## Saccharomyces cerevisiae ERB1, Ribosome biogenesis protein ERB1

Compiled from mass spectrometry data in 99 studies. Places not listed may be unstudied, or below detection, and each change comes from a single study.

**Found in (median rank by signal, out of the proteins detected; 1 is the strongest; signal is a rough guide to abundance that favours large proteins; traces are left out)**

- cultured cells	no. 860 of 3000 (81 studies, middle half 610 to 1100)
- meiotic cells	no. 1400 of 2600 (1 study)
- colonies	no. 1500 of 2500 (1 study)

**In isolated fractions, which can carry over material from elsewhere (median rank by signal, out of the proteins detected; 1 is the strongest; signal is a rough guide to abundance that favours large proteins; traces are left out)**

- cultured cells, ribosomes	no. 120 of 1900 (1 study)
- cultured cells, 78,000 g pellet	no. 230 of 2800 (1 study)
- cultured cells, chromatin	no. 310 of 4300 (2 studies, 200 to 430)
- cultured cells, size-exclusion fraction 5 (high molecular weight)	no. 130 of 610 (1 study)
- cultured cells, 24,000 g pellet	no. 320 of 3400 (1 study)
- cultured cells, size-exclusion fraction 6 (high molecular weight)	no. 140 of 580 (1 study)
- cultured cells, pellet fraction (high molecular weight complexes)	no. 190 of 830 (1 study)
- cultured cells, ER membranes, Rtn1 immunoisolation	no. 270 of 1600 (1 study)
- cultured cells, vacuoles	no. 300 of 2000 (1 study)
- cultured cells, insoluble fraction	no. 380 of 3000 (2 studies, 310 to 440)
- cultured cells, 12,000 g pellet	no. 430 of 3600 (1 study)
- cultured cells, nucleus	no. 460 of 3400 (2 studies, 140 to 780)
- cultured cells, soluble fraction	no. 450 of 2700 (2 studies, 440 to 460)
- cultured cells, 6,000 g pellet	no. 590 of 4000 (1 study)
- cultured cells, crude membranes	no. 580 of 3500 (1 study)
- cultured cells, 1,000 g pellet	no. 650 of 3900 (1 study)
- cultured cells, 3,000 g pellet	no. 820 of 3900 (1 study)

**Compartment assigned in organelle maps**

- cytosol (UniProt gives nucleus and nucleolus)	yeast cells
- nucleus	yeast cells

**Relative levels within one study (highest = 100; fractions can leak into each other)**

- fractions of cultured cells: ER membranes, Rtn1 immunoisolation 100, crude membranes 30, carbonate-washed membranes 16, whole 14
- fractions of cultured cells: 78,000 g pellet 100, 24,000 g pellet 68, 12,000 g pellet 49, 6,000 g pellet 45, down to cytosol 19

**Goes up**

- 0.45 mM H2O2 (15 min) vs untreated, monosome fraction [sucrose gradient fractions of formaldehyde-crosslinked cytoplasmic extracts from Saccharomyces cerevisiae BY4741 cells]: 1.9× (n=4)
- 2 h recovery vs YPE growth, wild type [Saccharomyces cerevisiae cells]: 1.8× (n=3)
- shaking vs static culture [Saccharomyces cerevisiae yeast cells grown in YPD medium]: 1.9× (n=3)

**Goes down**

- tunicamycin (4 h) vs untreated [wild-type Saccharomyces cerevisiae cells grown in SCD medium]: 1.8× (n=4)
- 46 °C for 30 min vs 25 °C [soluble fraction of Saccharomyces cerevisiae cultures]: 3.6× (n=3)
- Zeocin vs untreated, in wild-type cells [chromatin fraction of alpha-factor G1-arrested Saccharomyces cerevisiae cells]: 1.6× (n=3)
- 42 °C for 60 min vs 25 °C, Hsf1-depleted Msn2/4-deleted cells [Saccharomyces cerevisiae cells]: 1.6× (n=3)
- 37 °C for 60 min vs 25 °C, Hsf1-depleted Msn2/4-deleted cells [Saccharomyces cerevisiae cells]: 1.7× (n=3)
- Hsf1 depletion with Msn2/Msn4 deletion vs wild type, at 42 °C for 60 min [Saccharomyces cerevisiae cells]: 1.5× (n=3)
- 42 °C for 30 min vs 25 °C, Hsf1-depleted Msn2/4-deleted cells [Saccharomyces cerevisiae anchor-away strain cells]: 1.7× (n=3)
- 8 mM DTT (2 h) vs untreated [whole-cell homogenate of Saccharomyces cerevisiae (strain SSY122) cells grown in SCD medium]: 1.6× (n=3)
- 2 ug/ml tunicamycin (3 h) vs untreated [whole-cell homogenate of Saccharomyces cerevisiae (strain SSY122) cells grown in SCD medium]: 1.7× (n=3)
- ethanol vs glucose as carbon source, wild type [Saccharomyces cerevisiae cells]: 2× (n=4)
- 37 °C vs 23 °C in wild type [mitochondria isolated from Saccharomyces cerevisiae YPH499 cells]: 1.5× (n=4)

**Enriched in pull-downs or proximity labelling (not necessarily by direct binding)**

- Pab1-TAP pull-down vs total extract [TAP-tag purifications from Saccharomyces cerevisiae cells vs total protein extract of Saccharomyces cerevisiae cells]: 5.7× (n=3)
- eIF2A-TAP pull-down vs total lysate input [Saccharomyces cerevisiae eIF2A-TAP strain with catalytic-dead Xrn1 (D206A), grown in YPGlu medium]: 2.1× (n=6)
- GFP-Mrp17 pull-down vs GFP alone [anti-GFP pull-downs from Saccharomyces cerevisiae cells expressing GFP, induced with galactose for 5 h]: 3.4× (n=4)
- Pwp2-GFP pull-down vs GFP alone, both with empty vector [GFP-Trap pull-downs from baker's yeast cells]: quantified only in Pwp2 ev (n=4)
- Pwp2-GFP pull-down vs GFP alone, both with b2-DHFR clogger induced [GFP-Trap pull-downs from baker's yeast cells]: 2.2× (n=4)
- Utp18-GFP pull-down vs GFP alone, both with empty vector [GFP-Trap pull-downs from baker's yeast cells]: quantified only in Utp18 ev (n=4)
- Utp18-GFP pull-down vs GFP alone, both with b2-DHFR clogger induced [GFP-Trap pull-downs from baker's yeast cells]: 2.2× (n=4)

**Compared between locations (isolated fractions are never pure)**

- pellet vs supernatant fraction, unstressed [high-speed sedimentation fractions of cross-linked lysate of Saccharomyces cerevisiae cells expressing Myc-tagged Tpk3]: 6.4× higher (n=3)
- Rtn1-isolated ER membranes vs whole cell lysate [Saccharomyces cerevisiae cells expressing Rtn1 bait grown in SCD complete medium]: 4.4× lower (n=3)

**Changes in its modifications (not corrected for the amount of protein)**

- S23 phosphorylation (Q04660): heat shock vs exponential growth, both untreated [Saccharomyces cerevisiae cells grown in SD medium]: quantified only in exponential untreated (n=3)
- S23 phosphorylation (Q04660): starvation vs exponential growth [Saccharomyces cerevisiae BY4741 cells]: 8.5× lower (n=2)
- S72 phosphorylation (Q04660): rapamycin for 1 h vs untreated, in npr1 deletion cells [Saccharomyces cerevisiae cells grown in synthetic dextrose complete medium]: 17× lower (n=3)
- S97 and/or S101 phosphorylation (Q04660): starvation vs exponential growth [Saccharomyces cerevisiae BY4741 cells]: quantified only in Exponential (n=2)